== Proteome of PBS-treated human A549 lung epithelial cells (1 to 199 of 7981) ==

A549 is a human lung adenocarcinoma cell line widely used as a model of alveolar epithelium and in Acinetobacter baumannii infection studies. These cells were mock-treated with PBS for 3 h as the control arm of an experiment on bacterial outer membrane vesicles, then lysed whole and analysed by TMT-labelled shotgun proteomics.

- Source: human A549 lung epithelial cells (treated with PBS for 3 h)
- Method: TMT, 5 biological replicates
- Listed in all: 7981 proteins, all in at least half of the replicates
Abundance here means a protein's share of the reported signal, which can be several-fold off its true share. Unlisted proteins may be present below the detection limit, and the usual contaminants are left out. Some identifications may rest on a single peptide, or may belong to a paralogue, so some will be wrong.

AHNAK (Neuroblast differentiation-associated protein AHNAK): 1.2%; PLEC (Plectin): 0.31%; hsa:60: 0.3%; FLNB (Filamin-B): 0.29%; GAPDH (Glyceraldehyde-3-phosphate dehydrogenase): 0.26%; B2R5M6: 0.26%; AHNAK2 (Protein AHNAK2): 0.26%; HSPA8 (Heat shock cognate 71 kDa protein): 0.25%; HSP90AA1 (Heat shock protein HSP 90-alpha): 0.24%; SPTAN1 (Spectrin alpha chain, non-erythrocytic 1): 0.24%; HSPA9 (Stress-70 protein, mitochondrial): 0.23%; B0QZ61: 0.22%; FLNA (Filamin-A): 0.21%; STIP1 (Stress-induced-phosphoprotein 1): 0.21%; VIM (Vimentin): 0.2%; PKM (Pyruvate kinase PKM): 0.2%; MKI67 (Proliferation marker protein Ki-67): 0.2%; hsa:3875: 0.19%; EEF2 (Elongation factor 2): 0.19%; ENO1 (Alpha-enolase): 0.19%; DYNC1H1 (Cytoplasmic dynein 1 heavy chain 1): 0.18%.
MYH9 (Myosin-9): 0.18%; hsa:7184: 0.18%; ACTN4 (Alpha-actinin-4): 0.18%; TPR (Nucleoprotein TPR): 0.18%; NCL (Nucleolin): 0.17%; MAP4 (Microtubule-associated protein 4): 0.17%; TLN1 (Talin-1): 0.17%; HSPA1B (Heat shock 70 kDa protein 1B): 0.16%; TUBB4B (Tubulin beta-4B chain): 0.16%; A8K3N7: 0.16%; MAP1B (Microtubule-associated protein 1B): 0.16%; CENPF (Centromere protein F): 0.16%; HSPA4 (Heat shock 70 kDa protein 4): 0.15%; AARS1 (Alanine--tRNA ligase, cytoplasmic): 0.15%; PGK1 (Phosphoglycerate kinase 1): 0.15%; VCP (Transitional endoplasmic reticulum ATPase): 0.15%; hsa:7414: 0.15%; TUBA1A (Tubulin alpha-1A chain): 0.15%; CPS1 (Carbamoyl-phosphate synthase [ammonia], mitochondrial): 0.15%; PRKDC (DNA-dependent protein kinase catalytic subunit): 0.14%; CCT5 (T-complex protein 1 subunit epsilon): 0.14%.
SPTBN1 (Spectrin beta chain, non-erythrocytic 1): 0.14%; HNRNPU (Heterogeneous nuclear ribonucleoprotein U): 0.14%; LMNA (Prelamin-A/C): 0.14%; PDIA4 (Protein disulfide-isomerase A4): 0.14%; P4HB (Protein disulfide-isomerase): 0.13%; YWHAE (14-3-3 protein epsilon): 0.13%; FASN (Fatty acid synthase): 0.13%; PDIA3 (Protein disulfide-isomerase A3): 0.13%; ALDOA (Fructose-bisphosphate aldolase A): 0.13%; LRPPRC (Leucine-rich PPR motif-containing protein, mitochondrial): 0.13%; ALDH1A1 (Aldehyde dehydrogenase 1A1): 0.12%; ANXA2 (Annexin A2): 0.12%; HNRNPM (Heterogeneous nuclear ribonucleoprotein M): 0.12%; hsa:1915: 0.12%; NUMA1 (Nuclear mitotic apparatus protein 1): 0.12%; EEA1 (Early endosome antigen 1): 0.12%; DSP (Desmoplakin): 0.11%; hsa:3190: 0.11%; EIF3A (Eukaryotic translation initiation factor 3 subunit A): 0.11%; B7Z4C2: 0.11%; KTN1 (Kinectin): 0.11%.
RRBP1 (Ribosome-binding protein 1): 0.11%; CLIP1 (CAP-Gly domain-containing linker protein 1): 0.11%; EPRS1 (Bifunctional glutamate/proline--tRNA ligase): 0.11%; MYOF (Myoferlin): 0.11%; CFL1 (Cofilin-1): 0.11%; PRDX1 (Peroxiredoxin-1): 0.11%; PPIA (Peptidyl-prolyl cis-trans isomerase A): 0.11%; ACLY (ATP-citrate synthase): 0.1%; ATP5F1B (ATP synthase F(1) complex subunit beta, mitochondrial): 0.1%; A6NN54: 0.1%; ANXA1 (Annexin A1): 0.1%; CANX (Calnexin): 0.1%; A0JLU0: 0.1%; HSP90AB1 (Heat shock protein HSP 90-beta): 0.1%; AKR1B10 (Aldo-keto reductase family 1 member B10): 0.1%; HDLBP (Vigilin): 0.1%; IQGAP1 (Ras GTPase-activating-like protein IQGAP1): 0.1%; RDX (Radixin): 0.1%; 0.193242884990253: 0.1%; TALDO1 (Transaldolase): 0.1%; RANBP2 (E3 SUMO-protein ligase RanBP2): 0.1%.
G6PD (Glucose-6-phosphate 1-dehydrogenase): 0.098%; ILF3 (Interleukin enhancer-binding factor 3): 0.096%; CALR (Calreticulin): 0.096%; PRRC2C (Protein PRRC2C): 0.096%; TPM2 (Tropomyosin beta chain): 0.094%; SF3B2 (Splicing factor 3B subunit 2): 0.094%; CCT2 (T-complex protein 1 subunit beta): 0.094%; DDX5 (Probable ATP-dependent RNA helicase DDX5): 0.093%; A8K414: 0.093%; TOP2A (DNA topoisomerase 2-alpha): 0.093%; FKBP4 (Peptidyl-prolyl cis-trans isomerase FKBP4): 0.093%; PABPC1 (Polyadenylate-binding protein 1): 0.093%; TOP1 (DNA topoisomerase 1): 0.091%; PARP1 (Poly [ADP-ribose] polymerase 1): 0.09%; D3DS19: 0.09%; AKAP12 (A-kinase anchor protein 12): 0.09%; LDHB (L-lactate dehydrogenase B chain): 0.089%; PFN1 (Profilin-1): 0.089%; B2R6J6: 0.089%; TKT (Transketolase): 0.089%; B4DHI8: 0.089%.
B3KUU2: 0.089%; TPI1 (Triosephosphate isomerase): 0.088%; hsa:6421: 0.088%; TRIP11 (Thyroid receptor-interacting protein 11): 0.088%; CLTC (Clathrin heavy chain 1): 0.088%; YARS1 (Tyrosine--tRNA ligase, cytoplasmic): 0.088%; HNRNPA1 (Heterogeneous nuclear ribonucleoprotein A1): 0.088%; SERBP1 (SERPINE1 mRNA-binding protein 1): 0.087%; YWHAZ (14-3-3 protein zeta/delta): 0.087%; GCN1 (Stalled ribosome sensor GCN1): 0.086%; PSMC3 (26S proteasome regulatory subunit 6A): 0.086%; ATP5F1A (ATP synthase F(1) complex subunit alpha, mitochondrial): 0.085%; UBA1 (Ubiquitin-like modifier-activating enzyme 1): 0.085%; A0A024RA27: 0.084%; RPS4X (Small ribosomal subunit protein eS4, X isoform): 0.084%; GOLGA4 (Golgin subfamily A member 4): 0.084%; MVP (Major vault protein): 0.083%; TRIM28 (Transcription intermediary factor 1-beta): 0.083%; IMPDH2 (Inosine-5'-monophosphate dehydrogenase 2): 0.081%; SYNCRIP (Heterogeneous nuclear ribonucleoprotein Q): 0.08%; PGD (6-phosphogluconate dehydrogenase, decarboxylating): 0.08%.
B7Z1F4: 0.079%; A8C1Z0: 0.079%; SSB (Lupus La protein): 0.078%; FUBP1 (Far upstream element-binding protein 1): 0.078%; B4DYH1: 0.078%; DDX3X (ATP-dependent RNA helicase DDX3X): 0.077%; TNKS1BP1 (182 kDa tankyrase-1-binding protein): 0.077%; RPL4 (Large ribosomal subunit protein uL4): 0.077%; PRPF8 (Pre-mRNA-processing-splicing factor 8): 0.076%; KARS1 (Lysine--tRNA ligase): 0.076%; EIF4G1 (Eukaryotic translation initiation factor 4 gamma 1): 0.076%; MACF1 (Microtubule-actin cross-linking factor 1, isoforms 1/2/3/4/5): 0.076%; XRCC6 (X-ray repair cross-complementing protein 6): 0.076%; IMMT (MICOS complex subunit MIC60): 0.076%; XRCC5 (X-ray repair cross-complementing protein 5): 0.075%; SRRM2 (Serine/arginine repetitive matrix protein 2): 0.075%; KHSRP (Far upstream element-binding protein 2): 0.075%; SNRNP200 (U5 small nuclear ribonucleoprotein 200 kDa helicase): 0.075%; RPS3 (Small ribosomal subunit protein uS3): 0.074%; GPI (Glucose-6-phosphate isomerase): 0.074%; A6H8X8: 0.073%.
DDX21 (Nucleolar RNA helicase 2): 0.073%; PLS3 (Plastin-3): 0.073%; ST13 (Hsc70-interacting protein): 0.073%; ANXA4 (Annexin A4): 0.073%; ATIC (Bifunctional purine biosynthesis protein ATIC): 0.073%; CAP1 (Adenylyl cyclase-associated protein 1): 0.072%; HNRNPH1 (Heterogeneous nuclear ribonucleoprotein H): 0.072%; EIF4A1 (Eukaryotic initiation factor 4A-I): 0.072%; A8K6H2: 0.072%; PCNA (Proliferating cell nuclear antigen): 0.071%; RPL3 (Large ribosomal subunit protein uL3): 0.071%; DDB1 (DNA damage-binding protein 1): 0.071%; A8K534: 0.071%; SMC1A (Structural maintenance of chromosomes protein 1A): 0.071%; A8K307: 0.07%; B4DT43: 0.07%; EIF5B (Eukaryotic translation initiation factor 5B): 0.07%; CKAP4 (Cytoskeleton-associated protein 4): 0.07%; TAGLN2 (Transgelin-2): 0.07%; TUFM (Elongation factor Tu, mitochondrial): 0.069%; ACIN1 (Apoptotic chromatin condensation inducer in the nucleus): 0.069%.
EIF4B (Eukaryotic translation initiation factor 4B): 0.069%; CKAP5 (Cytoskeleton-associated protein 5): 0.069%; HADHA (Trifunctional enzyme subunit alpha, mitochondrial): 0.069%; PA2G4 (Proliferation-associated protein 2G4): 0.068%; H2BC21 (Histone H2B type 2-E): 0.068%; E9PLH4: 0.068%; A6ND69: 0.068%; CCT7 (T-complex protein 1 subunit eta): 0.067%; SAFB (Scaffold attachment factor B1): 0.067%; TPX2 (Targeting protein for Xklp2): 0.067%; E9PAW1: 0.067%; GDI2 (Rab GDP dissociation inhibitor beta): 0.066%; B3KVK4: 0.066%; CCT6A (T-complex protein 1 subunit zeta): 0.066%; A8K281: 0.066%; PPA1 (Inorganic pyrophosphatase): 0.065%; NOLC1 (Nucleolar and coiled-body phosphoprotein 1): 0.065%; ANXA6 (Annexin A6): 0.064%; RPS3A (Small ribosomal subunit protein eS1): 0.064%; CAPRIN1 (Caprin-1): 0.064%; B4E3K1: 0.064%.
F8VY86: 0.063%; B2R6I3: 0.063%; PSMC1 (26S proteasome regulatory subunit 4): 0.063%; EEF1D (Elongation factor 1-delta): 0.063%; RPL5 (Large ribosomal subunit protein uL18): 0.062%; IDH1 (Isocitrate dehydrogenase [NADP] cytoplasmic): 0.062%; EZR (Ezrin): 0.062%; YLPM1 (YLP motif-containing protein 1): 0.062%; GMPS (GMP synthase [glutamine-hydrolyzing]): 0.062%; A5PKX6: 0.062%.

Large cytoskeletal and scaffold proteins (AHNAK, plectin, filamins, spectrin, vimentin, myosin-9) lead the list alongside chaperones and glycolytic enzymes, as expected for a cultured epithelial line; summed peptide signal tends to favour such large proteins. The mitochondrial urea-cycle enzyme CPS1 ranks high, which fits the known strong CPS1 expression of A549, an LKB1-deficient lung cancer line. Some identifiers lack gene names and appear only as database codes.